**Bos taurus CDH5 – Cadherin-5**

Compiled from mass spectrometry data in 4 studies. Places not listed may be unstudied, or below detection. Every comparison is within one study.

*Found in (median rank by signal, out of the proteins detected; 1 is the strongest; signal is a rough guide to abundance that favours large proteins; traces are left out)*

- blood serum — no. 89 of 400 (1 study)
- testis — no. 2400 of 4400 (1 study)
- kidney — no. 2700 of 5200 (1 study)

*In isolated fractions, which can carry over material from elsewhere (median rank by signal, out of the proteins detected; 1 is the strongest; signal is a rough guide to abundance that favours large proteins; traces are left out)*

- fetal bovine serum, small extracellular vesicles — no. 66 of 800 (1 study)

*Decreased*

- heat inactivation after EV depletion vs heat inactivation before EV depletion [small extracellular vesicles isolated by ultracentrifugation from foetal bovine serum]: 2.8-fold (n=3)